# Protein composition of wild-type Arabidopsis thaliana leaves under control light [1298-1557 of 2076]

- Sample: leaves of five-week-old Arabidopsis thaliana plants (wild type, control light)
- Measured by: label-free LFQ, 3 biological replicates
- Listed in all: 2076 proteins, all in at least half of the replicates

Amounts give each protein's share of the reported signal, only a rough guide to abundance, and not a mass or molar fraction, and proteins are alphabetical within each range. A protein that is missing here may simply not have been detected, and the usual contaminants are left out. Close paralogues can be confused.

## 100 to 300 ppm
- Actin-11 (ACT11)
- AIG2-like protein B (AIG2LB)
- Annexin D2 (ANN2)
- ATP sulfurylase 2 (APS2)
- Alpha-L-arabinofuranosidase 1 (ASD1)
- Amidophosphoribosyltransferase 2, chloroplastic (ASE2)
- transaldolase (At1g12230)
- At1g23130/T26J12_10 (At1g23130)
- Coatomer subunit epsilon-1 (At1g30630)
- Nascent polypeptide-associated complex subunit alpha-like protein 5 (At1g33040)
- Serine-threonine kinase receptor-associated protein (At1g52730)
- Riboflavin synthase (At2g20690)
- Expressed protein (At2g36145)
- Pyruvate kinase (At2g36580)
- Appr-1-p processing enzyme family protein (At2g40600)
- Nucleic acid-binding, OB-fold-like protein (At2g40660)
- Calcium-binding EF-hand family protein (At2g44310)
- Expressed protein (At2g44640)
- AT4g29480/F17A13_300 (At4g29480)
- Probable alpha-mannosidase At5g13980 (At5g13980)
- phosphoglucomutase (alpha-D-glucose-1,6-bisphosphate-dependent) (At5g17530)
- Thylakoid lumenal 15.0 kDa protein 2, chloroplastic (At5g52970)
- Pyruvate kinase (At5g63680)
- TIM-barrel signal transduction protein (At5g66420)
- ATP synthase protein MI25 (ATP4)
- Beta-glucosidase 23 (BGLU23)
- Beta-D-xylosidase 4 (BXL4)
- H/ACA ribonucleoprotein complex subunit 4 (CBF5)
- Uncharacterized protein (CGLD11)
- Clathrin heavy chain 2 (CHC2)
- Chloroplastic lipocalin (CHL)
- Chlorophyllase-1 (CLH1)
- Calcium-dependent protein kinase 3 (CPK3)
- Cytochrome P450 71B7 (CYP71B7)
- Cytochrome P450 84A1 (CYP84A1)
- RNI-like superfamily protein (EMB2004)
- Leucine--tRNA ligase, chloroplastic/mitochondrial (EMB2369)
- Furry (F13G24.260)
- AT3g51510/F26O13_150 (F26O13.150)
- Ferritin-4, chloroplastic (FER4)
- Fumarate hydratase 1, mitochondrial (FUM1)
- Histone deacetylase HDT2 (HDT2)
- Pyruvate dehydrogenase E1 component subunit alpha-2, mitochondrial (IAR4)
- Isopentenyl-diphosphate Delta-isomerase I, chloroplastic (IPP1)
- 3-ketoacyl-CoA thiolase 5, peroxisomal (KAT5)
- ADP-glucose pyrophosphorylase family protein (KJC1)
- Protein LHCP TRANSLOCATION DEFECT (LTD)
- Ribosomal RNA small subunit methyltransferase J (MAH20.10)
- indole-3-glycerol-phosphate synthase (MIF21.11)
- NAD-dependent malic enzyme 2, mitochondrial (NAD-ME2)
- Acetylglutamate kinase, chloroplastic (NAGK)
- NAD(P)H-quinone oxidoreductase subunit I, chloroplastic (ndhI)
- NDR1/HIN1-like protein 3 (NHL3)
- Nuclear transport factor 2 (NTF2)
- Outer envelope pore protein 37, chloroplastic (OEP37)
- Oxysterol-binding protein-related protein 3A (ORP3A)
- Proline--tRNA ligase, chloroplastic/mitochondrial (OVA6)
- Protein IN CHLOROPLAST ATPASE BIOGENESIS, chloroplastic (PAB)
- Probable plastid-lipid-associated protein 9, chloroplastic (PAP9)
- Plastidial pyruvate kinase 3, chloroplastic (PKP3)
- Plastidal glycolate/glycerate translocator 1, chloroplastic (PLGG1)
- Protein PLASTID MOVEMENT IMPAIRED 1 (PMI1)
- Serine/threonine-protein phosphatase 2A 65 kDa regulatory subunit A gamma isoform (PP2AA3)
- Ribose-phosphate pyrophosphokinase 4 (PRS4)
- Phosphoribosylformylglycinamidine cyclo-ligase, chloroplastic (PUR5)
- A-kinase anchor-like protein (RBB1)
- Putative RNA-binding protein (RBGD2)
- Large ribosomal subunit protein uL29c (RPL29)
- 26S proteasome non-ATPase regulatory subunit 3 homolog A (RPN3A)
- Serine carboxypeptidase-like 35 (SCPL35)
- Succinate dehydrogenase [ubiquinone] flavoprotein subunit 1, mitochondrial (SDH1-1/SDH1-2)
- Selenoprotein O (SELO)
- Small nuclear ribonucleoprotein SmD1a (SMD1A/SMD1B)
- Small ubiquitin-related modifier 1 (SUMO1)
- Synaptotagmin-1 (SYT1)
- Transmembrane 9 superfamily member 12 (TMN12)
- Transmembrane 9 superfamily member 8 (TMN8)
- Translocase of chloroplast 33, chloroplastic (TOC33)
- Cytochrome b-c1 complex subunit Rieske-1, mitochondrial (UCR1-1/UCR1-2)
- UDP-glycosyltransferase 88A1 (UGT88A1)
- V-type proton ATPase subunit B2 (VHA-B2)

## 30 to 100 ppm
- Protein ACTIVITY OF BC1 COMPLEX KINASE 8, chloroplastic (ABC1K8)
- Acyl-CoA-binding domain-containing protein 4 (ACBP4)
- ATP-citrate synthase alpha chain protein 1 (ACLA-1/ACLA-2)
- Acetyl-coenzyme A synthetase, chloroplastic/glyoxysomal (ACS)
- Actin-depolymerizing factor 4 (ADF4)
- Alpha-galactosidase 3 (AGAL3)
- ATPase 2, plasma membrane-type (AHA2)
- Bifunctional aspartokinase/homoserine dehydrogenase 1, chloroplastic (AKHSDH1)
- Alba DNA/RNA-binding protein (ALBA1)
- Amidase 1 (AMI1)
- Adenylyl-sulfate kinase 1, chloroplastic (APK1)
- Aminopeptidase P2 (APP2)
- ADP-ribosylation factor-like protein 8b (ARL8B/ARL8A)
- At1g10590/F20B24_1 (At1g10590)
- At1g21440 (At1g21440)
- Glycine-rich protein (At1g27090)
- RNA polymerase II degradation factor-like protein (DUF1296) (At1g29350)
- Serpin-ZX (At1g47710)
- At1g55450/T5A14_14 (At1g55450)
- Beta-ketoacyl-[acyl-carrier-protein] synthase III, chloroplastic (At1g62640)
- Probable phosphoribosylformylglycinamidine synthase, chloroplastic/mitochondrial (At1g74260)
- Expressed protein (At2g03510)
- Methylthioribose-1-phosphate isomerase (At2g05830)
- Chaperonin CPN60-like 1, mitochondrial (At2g33210)
- Ribosomal RNA small subunit methyltransferase G (At2g45990)
- Neurofilament protein-like protein (At3g05900)
- Coatomer subunit beta'-3 (At3g15980)
- NAD(P)-binding Rossmann-fold superfamily protein (At3g20790)
- Isoleucine--tRNA ligase, cytoplasmic (At4g10320)
- AT4g12830/T20K18_180 (At4g12830)
- Uncharacterized protein At4g13200, chloroplastic (At4g13200)
- Acetylornithine deacetylase (At4g17830)
- glucose-6-phosphate 1-epimerase (At4g25900)
- At4g29227 (At4g28706)
- Thioredoxin-like 2-2, chloroplastic (At4g29670)
- Coatomer subunit beta-2 (At4g31490)
- Costars family protein At4g33640 (At4g33640)
- Aspartate--tRNA ligase, chloroplastic/mitochondrial (At4g33760)
- At4g34150 (At4g34150)
- Protein LURP-one-related 15 (At5g01750)
- Tropinone reductase homolog At5g06060 (At5g06060)
- Argininosuccinate lyase, chloroplastic (At5g10920)
- Elongation factor 1-beta 1 (At5g12110)
- At5g19440 (At5g19440)
- Homoserine dehydrogenase (At5g21060)
- Eukaryotic translation initiation factor 3 subunit L (At5g25754)
- ARM repeat superfamily protein (At5g36230)
- Glucan endo-1,3-beta-glucosidase 10 (At5g42100)
- NADH dehydrogenase [ubiquinone] 1 beta subcomplex subunit 8, mitochondrial (At5g47570)
- LOW PSII ACCUMULATION protein (DUF1995) (At5g48790)
- Putative 4-hydroxy-4-methyl-2-oxoglutarate aldolase 3 (At5g56260)
- Phosphoglycerate mutase-like protein 1 (At5g64460)
- Beta-amylase 2, chloroplastic (BAM2)
- Methionine aminotransferase BCAT4 (BCAT4)
- Serine/threonine-protein phosphatase BSL1 (BSL1)
- Calmodulin-5 (CAM5/CAM6/CAM7/…)
- Cinnamoyl-CoA reductase 1 (CCR1)
- Probable pectin methylesterase CGR2 (CGR2)
- Probable chalcone--flavanone isomerase 3 (CHI3)
- COP1-interactive protein 1 (CIP1)
- Thioredoxin-like protein CITRX, chloroplastic (CITRX)
- Protein CHLOROPLAST J-LIKE DOMAIN 1, chloroplastic (CJD1)
- Protein CLMP1 (CLMP1)
- Chaperone protein ClpC2, chloroplastic (CLPC2)
- Putative cysteine-rich receptor-like protein kinase 9 (CRK9/CRK8)
- Calreticulin-3 (CRT3)
- Cytochrome c1 2, heme protein, mitochondrial (CYC1-2)
- Peptidyl-prolyl cis-trans isomerase CYP19-3 (CYP19-3)
- Cytochrome P450 83B1 (CYP83B1)
- Cytochrome P450 97B3, chloroplastic (CYP97B3)
- AT5g60160/f15l12_20 (DAP1)
- Protein DNA-DAMAGE INDUCIBLE 1 (DDI1)
- DEK domain-containing chromatin-associated protein 4 (DEK4)
- Dicarboxylate transporter 2.1, chloroplastic (DIT2-1)
- Protein DJ-1 homolog A (DJ1A)
- Phosphoglucan phosphatase DSP4, chloroplastic (DSP4)
- Valine--tRNA ligase, chloroplastic/mitochondrial 2 (EMB2247)
- Threonine--tRNA ligase, chloroplastic/mitochondrial 2 (EMB2761)
- At1g70770 (F15H11.2)
- Putative ribulose-1,5-bisphosphate carboxylase/oxygenase small subunit N-methyltransferase I (F17A17.1)
- Nucleic acid-binding, OB-fold-like protein (F24G16.250)
- F26K24.7 protein (F26K24.7)
- Farnesoic acid carboxyl-O-methyltransferase (FAMT)
- Fatty-acid-binding protein 3, chloroplastic (FAP3)
- Ferrochelatase-2, chloroplastic (FC2)
- Fasciclin-like arabinogalactan protein 9 (FLA9)
- Protein FLUORESCENT IN BLUE LIGHT, chloroplastic (FLU)
- Superoxide dismutase [Fe] 3, chloroplastic (FSD3)
- Glucose-6-phosphate 1-dehydrogenase 5, cytoplasmic (G6PD5)
- Gamma carbonic anhydrase 3, mitochondrial (GAMMACA3)
- Glycerophosphodiester phosphodiesterase GDPDL4 (GDPDL4)
- ATPase GET3B (GET3B)
- Nitrogen regulatory protein P-II homolog (GLB1)
- Inactive GDSL esterase/lipase-like protein 23 (GLL23)
- Glutamate synthase 1 [NADH], chloroplastic (GLT1)
- Glutamyl-tRNA reductase-binding protein, chloroplastic (GLUTRBP)
- Probable glutathione peroxidase 2 (GPX2)
- Glutathione synthetase, chloroplastic (GSH2)
- Glutathione S-transferase U13 (GSTU13)
- SOUL heme-binding family protein (HBP5)
- Histone deacetylase HDT1 (HDT1)
- Histone deacetylase HDT3 (HDT3)
- Glutamyl-tRNA reductase 1, chloroplastic (HEMA1)
- 4-diphosphocytidyl-2-C-methyl-D-erythritol kinase, chloroplastic (ISPE)
- K(+) efflux antiporter 1, chloroplastic (KEA1)
- Kinesin-like protein KIN-14A (KIN14A)
- Importin subunit beta-1 (KPNB1)
- L-galactose dehydrogenase (LGALDH)
- Sm-like protein LSM7 (LSM7)
- Aha1 domain-containing protein (MEC18.18)
- P-loop containing nucleoside triphosphate hydrolases superfamily protein (MEE13.8)
- Multiple organellar RNA editing factor 8, chloroplastic/mitochondrial (MORF8)
- MA3 DOMAIN-CONTAINING TRANSLATION REGULATORY FACTOR 3 (MRF3)
- Membrane steroid-binding protein 2 (MSBP2)
- WD-40 repeat-containing protein MSI4 (MSI4)
- NAD-dependent malic enzyme 1, mitochondrial (NAD-ME1)
- NAD(P)H-quinone oxidoreductase subunit N, chloroplastic (ndhN)
- Omega-amidase, chloroplastic (NLP3)
- Glycylpeptide N-tetradecanoyltransferase 1 (NMT1)
- Vesicle-fusing ATPase (NSF)
- Nudix hydrolase 7 (NUDT7)
- Dolichyl-diphosphooligosaccharide--protein glycosyltransferase 48 kDa subunit (OST48)
- Isoleucine--tRNA ligase, chloroplastic/mitochondrial (OVA2)
- Delta-1-pyrroline-5-carboxylate synthase B (P5CSB)
- Pentatricopeptide repeat-containing protein At4g16390, chloroplastic (P67)
- Proteasome subunit alpha type-5-A (PAE1)
- Phenylalanine ammonia-lyase 1 (PAL1)
- Probable plastid-lipid-associated protein 12, chloroplastic (PAP12)
- Probable pyridoxal 5'-phosphate synthase subunit PDX2 (PDX2)
- Pyrophosphate--fructose 6-phosphate 1-phosphotransferase subunit beta 1 (PFP-BETA1)
- 6-phosphogluconate dehydrogenase, decarboxylating 1, chloroplastic (PGD1)
- Polygalacturonase inhibitor 2 (PGIP2)
- Universal stress protein PHOS32 (PHOS32)
- Early endosome antigen (PICC)
- Phosphoinositide phospholipase C 2 (PLC2)
- Photosynthetic NDH subunit of subcomplex B 5, chloroplastic (PNSB5)
- Pyruvate, phosphate dikinase 1, chloroplastic (PPDK)
- Pyrroline-5-carboxylate reductase (PROC1)
- Photosystem I assembly factor PSA3, chloroplastic (PSA3)
- Protein disulfide isomerase pTAC5, chloroplastic (PTAC5)
- Mitochondrial uncoupling protein 1 (PUMP1)
- Dihydropyrimidine dehydrogenase (NADP(+)), chloroplastic (PYD1)
- Nicotinate-nucleotide pyrophosphorylase [carboxylating], chloroplastic (QPT)
- Polyadenylate-binding protein RBP45A (RBP45A)
- Polyadenylate-binding protein RBP45C (RBP45C)
- Polyadenylate-binding protein RBP47A (RBP47A)
- Low-temperature-induced 78 kDa protein (RD29A)
- DEAD-box ATP-dependent RNA helicase 38 (RH38)
- Large ribosomal subunit protein eL19z (RPL19B)
- 26S proteasome regulatory subunit RPN13 (RPN13)
- 26S proteasome non-ATPase regulatory subunit 13 homolog A (RPN9A)
- Small ribosomal subunit protein eS17x (RPS17C)
- 26S proteasome regulatory subunit 7 homolog A (RPT1A)
- 26S proteasome regulatory subunit 8 homolog A (RPT6A/RPT6B)
- Stearoyl-[acyl-carrier-protein] 9-desaturase 5, chloroplastic (S-ACP-DES5)
- Subtilisin-like protease SBT1.8 (SBT1.8)
- Succinate dehydrogenase [ubiquinone] iron-sulfur subunit 1, mitochondrial (SDH2-1/SDH2-2)
- Protein transport protein Sec61 subunit gamma-2 (SEC61G2/SEC61G1)
- 24-methylenesterol C-methyltransferase 2 (SMT2)
- Cytosolic sulfotransferase 18 (SOT18)
- At1g56580/F25P12_18 (SVB)
- Syntaxin-121 (SYP121)
- AT4g34920/F11I11_160 (T11I11.160)
- Molybdenum cofactor sulfurase family protein (T19K24.17)
- Eukaryotic translation initiation factor 3 subunit C (TIF3C1)
- Transmembrane 9 superfamily member 1 (TMN1)
- Thioredoxin H5 (TRX5)
- Ribonuclease TUDOR 1 (TSN1)
- Valine--tRNA ligase, mitochondrial 1 (TWN2)
- Ubiquitin C-terminal hydrolase 12 (UBP12)
- Flavonol-3-O-rhamnosyltransferase (UGT78D1)
- Flavonol 3-O-glucosyltransferase (UGT78D2)
- Flavonol 7-O-rhamnosyltransferase (UGT89C1)
- UMP-CMP kinase 3 (UMK3)
- UDP-glucuronic acid decarboxylase 3 (UXS3/UXS6)
- Villin-4 (VLN4)
- Single-stranded DNA-binding protein WHY1, chloroplastic (WHY1)
- Photosystem I assembly protein Ycf4 (ycf4)
- At1g58270/F19C14_8 (ZW9)